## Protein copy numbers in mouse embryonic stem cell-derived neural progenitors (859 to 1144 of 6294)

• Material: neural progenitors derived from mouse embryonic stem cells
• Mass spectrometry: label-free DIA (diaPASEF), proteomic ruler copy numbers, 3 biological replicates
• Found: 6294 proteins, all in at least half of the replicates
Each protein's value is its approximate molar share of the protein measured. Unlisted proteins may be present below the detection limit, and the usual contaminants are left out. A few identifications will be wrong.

• Glutaredoxin-related protein 5, mitochondrial (Glrx5)	0.018%
• Alcohol dehydrogenase class-3 (Adh5)	0.018%
• Glucosidase 2 subunit beta (Prkcsh)	0.018%
• Staphylococcal nuclease domain-containing protein 1 (Snd1)	0.018%
• Astrocytic phosphoprotein PEA-15 (Pea15)	0.018%
• Thioredoxin reductase 1, cytoplasmic (Txnrd1)	0.018%
• Ragulator complex protein LAMTOR2 (Lamtor2)	0.017%
• NADH dehydrogenase [ubiquinone] 1 alpha subcomplex subunit 12 (Ndufa12)	0.017%
• NADH dehydrogenase [ubiquinone] iron-sulfur protein 7, mitochondrial (Ndufs7)	0.017%
• Phospholipid hydroperoxide glutathione peroxidase GPX4 (Gpx4)	0.017%
• Isocitrate dehydrogenase [NADP], mitochondrial (Idh2)	0.017%
• Protein BRICK1 (Brk1)	0.017%
• ER membrane protein complex subunit 8 (Emc8)	0.017%
• DnaJ homolog subfamily A member 1 (Dnaja1)	0.017%
• Phosphoribosyl pyrophosphate synthase-associated protein 2 (Prpsap2)	0.017%
• Pyruvate dehydrogenase E1 component subunit beta, mitochondrial (Pdhb)	0.017%
• Ataxin-10 (Atxn10)	0.017%
• Mitochondrial import inner membrane translocase subunit Tim23 (Timm23)	0.017%
• Protein disulfide-isomerase A4 (Pdia4)	0.017%
• Signal recognition particle 19 kDa protein (Srp19)	0.017%
• Phosphoserine phosphatase (Psph)	0.017%
• Protein CDV3 (Cdv3)	0.017%
• RIKEN cDNA 1700037H04 gene (1700037H04Rik)	0.017%
• Ras GTPase-activating protein-binding protein 2 (G3bp2)	0.017%
• S-methyl-5'-thioadenosine phosphorylase (Mtap)	0.017%
• UBX domain-containing protein 1 (Ubxn1)	0.017%
• Protein phosphatase 1 regulatory subunit 7 (Ppp1r7)	0.017%
• SNARE-associated protein Snapin (Snapin)	0.017%
• Succinate--CoA ligase [ADP/GDP-forming] subunit alpha, mitochondrial (Suclg1)	0.017%
• Sarcoplasmic/endoplasmic reticulum calcium ATPase regulator ARLN (Arln)	0.017%
• Probable rRNA-processing protein EBP2 (Ebna1bp2)	0.017%
• Pre-mRNA-splicing factor SPF27 (Bcas2)	0.017%
• Nuclear ubiquitous casein and cyclin-dependent kinase substrate 1 (Nucks1)	0.017%
• Transmembrane protein 33 (Tmem33)	0.017%
• Telomerase RNA component interacting RNase (Trir)	0.017%
• Ubiquitin carboxyl-terminal hydrolase 5 (Usp5)	0.017%
• Small COPII coat GTPase SAR1B (Sar1b)	0.017%
• Receptor expression-enhancing protein 5 (Reep5)	0.017%
• Beta-soluble NSF attachment protein (Napb/Napa)	0.017%
• General transcription factor IIF subunit 2 (Gtf2f2)	0.017%
• Leydig cell tumor 10 kDa protein homolog (D8Ertd738e)	0.017%
• Prosaposin (Psap)	0.017%
• RNA polymerase II subunit A C-terminal domain phosphatase SSU72 (Ssu72)	0.017%
• Heterogeneous nuclear ribonucleoprotein H2 (Hnrnph2)	0.017%
• Sorting nexin-3 (Snx3)	0.017%
• Signal recognition particle receptor subunit beta (Srprb)	0.017%
• U3 small nucleolar ribonucleoprotein protein IMP3 (Imp3)	0.017%
• ATP-dependent Clp protease proteolytic subunit, mitochondrial (Clpp)	0.017%
• Eukaryotic translation initiation factor 3 subunit C (Eif3c)	0.017%
• Zinc finger protein 593 (Znf593)	0.017%
• dCTP pyrophosphatase 1 (Dctpp1)	0.017%
• Metallothionein-2 (Mt2)	0.017%
• COP9 signalosome complex subunit 8 (Cops8)	0.016%
• 26S proteasome regulatory subunit 10B (Psmc6)	0.016%
• RNA binding motif protein, X-linked-like-1 (Rbmxl1)	0.016%
• RNA-binding protein EWS (Ewsr1)	0.016%
• Thioredoxin domain-containing protein 9 (Txndc9)	0.016%
• Serine hydroxymethyltransferase, cytosolic (Shmt1)	0.016%
• Regulation of nuclear pre-mRNA domain-containing protein 1B (Rprd1b)	0.016%
• Core-binding factor subunit beta (Cbfb)	0.016%
• Translocon-associated protein subunit alpha (Ssr1)	0.016%
• Protein lin-7 homolog C (Lin7c)	0.016%
• Splicing factor 3A subunit 2 (Sf3a2)	0.016%
• ADP-ribosylation factor 1 (Arf1)	0.016%
• Anaphase-promoting complex subunit CDC26 (Cdc26)	0.016%
• Cathepsin D (Ctsd)	0.016%
• Y-box-binding protein 3 (Ybx3)	0.016%
• Thioredoxin-like protein 1 (Txnl1)	0.016%
• Guanine nucleotide exchange factor MSS4 (Rabif)	0.016%
• Selenide, water dikinase 1 (Sephs1)	0.016%
• Ribosome biogenesis regulatory protein homolog (Rrs1)	0.016%
• Lysosome-associated membrane glycoprotein 1 (Lamp1)	0.016%
• Nucleolar protein 58 (Nop58)	0.016%
• Eukaryotic translation initiation factor 4E-binding protein 2 (Eif4ebp2)	0.016%
• Annexin A5 (Anxa5)	0.016%
• Serine/threonine-protein phosphatase 5 (Ppp5c)	0.016%
• Polypyrimidine tract-binding protein 2 (Ptbp2)	0.016%
• Putative RNA-binding protein Luc7-like 1 (Luc7l)	0.016%
• Exosome complex component RRP43 (Exosc8)	0.016%
• Serine/threonine-protein phosphatase PP1-beta catalytic subunit (Ppp1cb)	0.016%
• Aconitate hydratase, mitochondrial (Aco2)	0.016%
• Ubiquitin-conjugating enzyme E2 E1 (Ube2e1)	0.016%
• Guanine nucleotide-binding protein G(I)/G(S)/G(T) subunit beta-2 (Gnb2)	0.016%
• Mediator of RNA polymerase II transcription subunit 9 (Med9)	0.016%
• eIF5-mimic protein 2 (Bzw1)	0.016%
• COP9 signalosome complex subunit 2 (Cops2)	0.016%
• Multiple coagulation factor deficiency protein 2 homolog (Mcfd2)	0.016%
• Transcription elongation factor, mitochondrial (Tefm)	0.016%
• Dolichyl-diphosphooligosaccharide--protein glycosyltransferase subunit 1 (Rpn1)	0.016%
• Serine/arginine-rich splicing factor 6 (Srsf6)	0.016%
• Thioredoxin, mitochondrial (Txn2)	0.016%
• Ferritin light chain 1 (Ftl1)	0.016%
• Drebrin (Dbn1)	0.016%
• Serine/threonine-protein phosphatase 2A catalytic subunit alpha isoform (Ppp2ca)	0.015%
• Cytochrome c oxidase copper chaperone (Cox17)	0.015%
• Ubiquitin-like protein 4A (Ubl4a)	0.015%
• Selenoprotein H (Selenoh)	0.015%
• N-alpha-acetyltransferase 10 (Naa10)	0.015%
• Eukaryotic translation initiation factor 3 subunit B (Eif3b)	0.015%
• BUB3-interacting and GLEBS motif-containing protein ZNF207 (Znf207)	0.015%
• Proteasome assembly chaperone 1 (Psmg1)	0.015%
• Galactokinase (Galk1)	0.015%
• 26S proteasome non-ATPase regulatory subunit 3 (Psmd3)	0.015%
• CYFIP-related Rac1 interactor B (Cyrib)	0.015%
• Ubiquitin carboxyl-terminal hydrolase isozyme L1 (Uchl1)	0.015%
• Insulin-like growth factor 2 mRNA-binding protein 2 (Igf2bp2)	0.015%
• Actin-related protein 2/3 complex subunit 1A (Arpc1a)	0.015%
• Mitochondrial import receptor subunit TOM40 homolog (Tomm40)	0.015%
• Isochorismatase domain-containing protein 1 (Isoc1)	0.015%
• Ras-related protein Ral-A (Rala)	0.015%
• Protein FAM98B (Fam98b)	0.015%
• F-actin-capping protein subunit alpha-2 (Capza2)	0.015%
• c-Myc-binding protein (Mycbp)	0.015%
• Surfeit locus protein 4 (Surf4)	0.015%
• SUMO-activating enzyme subunit 2 (Uba2)	0.015%
• Activator of basal transcription 1 (Abt1)	0.015%
• Sorting nexin-12 (Snx12)	0.015%
• Mitochondrial import inner membrane translocase subunit Tim9 (Timm9)	0.015%
• Complexin-2 (Cplx2)	0.015%
• Aminoacyl tRNA synthase complex-interacting multifunctional protein 2 (Aimp2)	0.015%
• WD40 repeat-containing protein SMU1 (Smu1)	0.015%
• Golgi reassembly-stacking protein 2 (Gorasp2)	0.015%
• NADH dehydrogenase [ubiquinone] iron-sulfur protein 4, mitochondrial (Ndufs4)	0.015%
• Adipocyte-related X-chromosome expressed sequence 1 (Arxes1/Arxes2)	0.015%
• SWI/SNF complex subunit SMARCC1 (Smarcc1)	0.015%
• DNA-directed RNA polymerases I, II, and III subunit RPABC1 (Polr2e)	0.015%
• U6 snRNA-associated Sm-like protein LSm7 (Lsm7)	0.015%
• Dynactin subunit 2 (Dctn2)	0.015%
• Histone acetyltransferase type B catalytic subunit (Hat1)	0.015%
• Replication factor C subunit 2 (Rfc2)	0.015%
• Active regulator of SIRT1 (Rps19bp1)	0.015%
• Carbonyl reductase [NADPH] 1 (Cbr1)	0.015%
• Splicing factor 3B subunit 3 (Sf3b3)	0.015%
• Vesicle-associated membrane protein-associated protein B (Vapb)	0.015%
• RING-box protein 2 (Rnf7)	0.014%
• Septin-7 (Septin7)	0.014%
• Large ribosomal subunit protein bL21m (Mrpl21)	0.014%
• CXXC motif containing zinc binding protein (Czib)	0.014%
• Aspartate aminotransferase, cytoplasmic (Got1)	0.014%
• PRA1 family protein 3 (Arl6ip5)	0.014%
• ATP-binding cassette sub-family E member 1 (Abce1)	0.014%
• C-1-tetrahydrofolate synthase, cytoplasmic (Mthfd1)	0.014%
• Large ribosomal subunit protein uL14m (Mrpl14)	0.014%
• Alpha-ketoglutarate dehydrogenase component 4 (Kgd4)	0.014%
• Synaptosomal-associated protein 23 (Snap23)	0.014%
• Ubiquitin-like modifier-activating enzyme 1 (Uba1)	0.014%
• MOB-like protein phocein (Mob4)	0.014%
• Protein SGT1 homolog (Sugt1)	0.014%
• Large ribosomal subunit protein uL30-like 1 (Rpl7l1)	0.014%
• Protein IMPACT (Impact)	0.014%
• Vesicle-associated membrane protein 3 (Vamp3)	0.014%
• HIG1 domain family member 1A, mitochondrial (Higd1a)	0.014%
• Amino acid transporter heavy chain SLC3A2 (Slc3a2)	0.014%
• Guanine nucleotide-binding protein G(i) subunit alpha-3 (Gnai3)	0.014%
• Glyoxylate reductase/hydroxypyruvate reductase (Grhpr)	0.014%
• Cytosolic non-specific dipeptidase (Cndp2)	0.014%
• Glycine--tRNA ligase (Gars1)	0.014%
• Serine/threonine-protein phosphatase 4 catalytic subunit (Ppp4c)	0.014%
• Protein FAM162A (Fam162a)	0.014%
• Pyridoxal phosphate homeostasis protein (Plpbp)	0.014%
• Dolichyl-diphosphooligosaccharide--protein glycosyltransferase subunit 2 (Rpn2)	0.014%
• Actin-related protein 3 (Actr3)	0.014%
• Dynein light chain Tctex-type 1 (Dynlt1)	0.014%
• NADH dehydrogenase [ubiquinone] 1 beta subcomplex subunit 4 (Ndufb4)	0.014%
• 60S ribosome subunit biogenesis protein NIP7 homolog (Nip7)	0.014%
• Protein MIX23 (Mix23)	0.014%
• FUN14 domain-containing protein 2 (Fundc2)	0.014%
• Developmentally-regulated GTP-binding protein 2 (Drg2)	0.014%
• Mitochondrial import inner membrane translocase subunit TIM50 (Timm50)	0.014%
• RRP15-like protein (Rrp15)	0.014%
• Glutamine--tRNA ligase (Qars1)	0.014%
• Survival of motor neuron-related-splicing factor 30 (Smndc1)	0.014%
• ATP-dependent RNA helicase DDX3X (Ddx3x)	0.014%
• E3 ubiquitin-protein ligase NEDD4 (Nedd4)	0.014%
• Mitochondrial import inner membrane translocase subunit Tim10 B (Timm10b)	0.014%
• Diphosphomevalonate decarboxylase (Mvd)	0.014%
• AP-1 complex subunit mu-1 (Ap1m1)	0.014%
• Splicing factor 3B subunit 2 (Sf3b2)	0.014%
• PRA1 family protein 2 (Praf2)	0.014%
• Lanosterol 14-alpha demethylase (Cyp51a1)	0.014%
• Protein lin-28 homolog B (Lin28b)	0.014%
• Coatomer subunit delta (Arcn1)	0.014%
• Protein phosphatase 1G (Ppm1g)	0.014%
• Large ribosomal subunit protein uL23m (Mrpl23)	0.014%
• Midkine (Mdk)	0.014%
• WD repeat-containing protein 18 (Wdr18)	0.014%
• Dihydrolipoyl dehydrogenase, mitochondrial (Dld)	0.014%
• Retinal rod rhodopsin-sensitive cGMP 3',5'-cyclic phosphodiesterase subunit delta (Pde6d)	0.014%
• Selenoprotein F (Selenof)	0.014%
• Protein LSM12 (Lsm12)	0.014%
• Dolichol-phosphate mannosyltransferase subunit 3 (Dpm3)	0.013%
• Dual specificity mitogen-activated protein kinase kinase 6 (Map2k6)	0.013%
• Anaphase-promoting complex subunit 13 (Anapc13)	0.013%
• Developmentally-regulated GTP-binding protein 1 (Drg1)	0.013%
• RNA guanine-N7 methyltransferase activating subunit (Ramac)	0.013%
• Charged multivesicular body protein 4b (Chmp4b)	0.013%
• MICOS complex subunit Mic19 (Chchd3)	0.013%
• Pyrroline-5-carboxylate reductase 2 (Pycr2)	0.013%
• Aspartyl aminopeptidase (Dnpep)	0.013%
• CDGSH iron-sulfur domain-containing protein 2 (Cisd2)	0.013%
• Tax1-binding protein 3 (Tax1bp3)	0.013%
• Glycogen synthase kinase-3 beta (Gsk3b)	0.013%
• Alpha-soluble NSF attachment protein (Napa)	0.013%
• NADH dehydrogenase [ubiquinone] 1 beta subcomplex subunit 11, mitochondrial (Ndufb11)	0.013%
• MOB kinase activator 1B (Mob1b/Mob1a)	0.013%
• NF-kappa-B inhibitor-interacting Ras-like protein 2 (Nkiras2)	0.013%
• Superoxide dismutase [Mn], mitochondrial (Sod2)	0.013%
• Adenylate kinase 4, mitochondrial (Ak4)	0.013%
• 26S proteasome regulatory subunit 6B (Psmc4)	0.013%
• Nicotinamide phosphoribosyltransferase (Nampt)	0.013%
• 2,4-dienoyl-CoA reductase [(3E)-enoyl-CoA-producing], mitochondrial (Decr1)	0.013%
• Septin-11 (Septin11)	0.013%
• LIM and SH3 domain protein 1 (Lasp1)	0.013%
• Transmembrane 9 superfamily member 3 (Tm9sf3)	0.013%
• Thioredoxin domain-containing protein 5 (Txndc5)	0.013%
• DNA-directed RNA polymerases I and III subunit RPAC2 (Polr1d)	0.013%
• MICOS complex subunit Mic60 (Immt)	0.013%
• Nascent polypeptide-associated complex subunit alpha, muscle-specific form (Naca)	0.013%
• Ribonuclease H2 subunit C (Rnaseh2c)	0.013%
• Septin-9 (Septin9)	0.013%
• Dynactin subunit 3 (Dctn3)	0.013%
• Serine hydrolase RBBP9 (Rbbp9)	0.013%
• Replication factor C subunit 4 (Rfc4)	0.013%
• Ran GTPase-activating protein 1 (Rangap1)	0.013%
• Cytochrome b-c1 complex subunit 8 (Uqcrq)	0.013%
• DNA replication licensing factor MCM6 (Mcm6)	0.013%
• Small ribosomal subunit protein uS17m (Mrps17)	0.013%
• Centrin-3 (Cetn3)	0.013%
• COP9 signalosome complex subunit 4 (Cops4)	0.013%
• Mesoderm-specific transcript protein (Mest)	0.013%
• DNA-directed RNA polymerase II subunit RPB11 (Polr2j)	0.013%
• Importin-9 (Ipo9)	0.013%
• RNA-binding protein 14 (Rbm14)	0.013%
• Large ribosomal subunit protein uL24m (Mrpl24)	0.013%
• Thymidylate synthase (Tyms)	0.013%
• C-terminal-binding protein 2 (Ctbp2)	0.013%
• Amidophosphoribosyltransferase (Ppat)	0.013%
• Sideroflexin-1 (Sfxn1)	0.013%
• Arginine and glutamate-rich protein 1 (Arglu1)	0.013%
• Dihydropyrimidinase-related protein 4 (Dpysl4)	0.013%
• Transformer-2 protein homolog alpha (Tra2a)	0.013%
• Mitochondrial import receptor subunit TOM34 (Tomm34)	0.013%
• Sorcin (Sri)	0.013%
• ER membrane protein complex subunit 5 (Mmgt1)	0.013%
• Fatty acid synthase (Fasn)	0.013%
• 26S proteasome non-ATPase regulatory subunit 8 (Psmd8)	0.013%
• Zinc finger CCCH domain-containing protein 15 (Zc3h15)	0.013%
• Guanine nucleotide-binding protein-like 3 (Gnl3)	0.013%
• General transcription factor II-I (Gtf2i)	0.013%
• Synaptobrevin homolog YKT6 (Ykt6)	0.013%
• Lysosome-associated membrane glycoprotein 2 (Lamp2)	0.013%
• Exportin-2 (Cse1l)	0.013%
• NmrA-like family domain-containing protein 1 (Nmral1)	0.013%
• V-type proton ATPase subunit B, brain isoform (Atp6v1b2)	0.013%
• Trafficking protein particle complex subunit 3 (Trappc3)	0.013%
• Probable ATP-dependent RNA helicase DDX47 (Ddx47)	0.013%
• AP-2 complex subunit mu (Ap2m1)	0.013%
• Transcription elongation factor SPT4-A (Supt4h1a/Supt4h1b)	0.012%
• THUMP domain-containing protein 1 (Thumpd1)	0.012%
• DDB1- and CUL4-associated factor 7 (Dcaf7)	0.012%
• SWI/SNF-related matrix-associated actin-dependent regulator of chromatin subfamily D member 1 (Smarcd1)	0.012%
• Guanine nucleotide-binding protein G(i) subunit alpha-1 (Gnai1/Gnai2/Gnai3)	0.012%
• Partner of Y14 and mago (Pym1)	0.012%
• ATP-dependent RNA helicase DDX19A (Ddx19a)	0.012%
• E3 ubiquitin-protein ligase CHIP (Stub1)	0.012%
• eIF5-mimic protein 1 (Bzw2)	0.012%
• Cyclic AMP-responsive element-binding protein 1 (Creb1)	0.012%
• Ran-binding protein 3 (Ranbp3)	0.012%
• B-cell receptor-associated protein 31 (Bcap31)	0.012%
• Nucleolar protein 16 (Nop16)	0.012%
• Zinc finger protein 41 (Zfp41)	0.012%
• AP-1 complex subunit sigma-1A (Ap1s1)	0.012%
• Transcription factor SOX-2 (Sox2)	0.012%
• Chromatin target of PRMT1 protein (Chtop)	0.012%
• Vitamin K epoxide reductase complex subunit 1-like protein 1 (Vkorc1l1)	0.012%
• Omega-amidase NIT2 (Nit2)	0.012%
• ADP-ribosylhydrolase ARH1 (Adprh)	0.012%
• Tudor-interacting repair regulator protein (Nudt16l1)	0.012%
• Calcium-binding protein 39 (Cab39)	0.012%
• MRG/MORF4L-binding protein (Mrgbp)	0.012%
• Cysteine and glycine-rich protein 1 (Csrp1)	0.012%
• Adenylyl cyclase-associated protein 1 (Cap1)	0.012%
• Coiled-coil domain-containing protein 43 (Ccdc43)	0.012%
• Cathepsin B (Ctsb)	0.012%
• Adenylate kinase isoenzyme 1 (Ak1)	0.012%
• Protein-L-isoaspartate(D-aspartate) O-methyltransferase (Pcmt1)	0.012%